**Igkv4-63, Immunoglobulin kappa variable 4-63, Mus musculus**

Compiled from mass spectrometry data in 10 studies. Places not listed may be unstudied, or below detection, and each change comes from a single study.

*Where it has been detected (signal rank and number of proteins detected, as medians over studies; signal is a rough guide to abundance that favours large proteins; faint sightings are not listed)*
- blood plasma — rank 210 of 700 (6 studies, 160 to 320)
- afferent mesenteric lymph — rank 210 of 330 (1 study)
- urine — rank 430 of 640 (1 study)
- bloodstream-form parasites (Trypanosoma brucei brucei with Mus musculus) — rank 1700 of 5300 (1 study)
- liver sinusoidal endothelial cells — rank 4400 of 6500 (1 study)
- intestine — rank 5400 of 8000 (1 study)

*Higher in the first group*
- blood plasma of C57BL/6 (Black) mice; 12 days after Trypanosoma brucei brucei infection vs before infection, in control Black mice: 6.1x (n=3)
- blood plasma of haptoglobin-knockout mice; 12 days after Trypanosoma brucei brucei infection vs before infection, in haptoglobin-knockout mice: 9.1x (n=3)

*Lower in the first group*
- blood plasma of haptoglobin-knockout mice; 5 days after Trypanosoma brucei brucei infection vs before infection, in haptoglobin-knockout mice: 3.3x (n=4)